PC P-17:0_20:4

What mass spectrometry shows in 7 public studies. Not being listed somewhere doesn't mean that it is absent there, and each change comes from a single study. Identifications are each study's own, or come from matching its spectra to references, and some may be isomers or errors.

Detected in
* blood plasma (Mus musculus); 3 studies
* blood plasma (Homo sapiens); 1 study
* HT-1080 cells (Homo sapiens); 1 study
* heart (Mus musculus); 1 study
* heart ventricle (Mus musculus); 1 study

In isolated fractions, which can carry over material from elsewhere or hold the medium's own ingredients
* skeletal muscle, mitochondria (Homo sapiens); 1 study
* kidney cortex, mitochondria (Rattus norvegicus); 1 study

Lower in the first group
* blood plasma of 26-week-old female mice; alkylglycerol diet vs standard chow, in non-transgenic mice: 1.8× (n=11)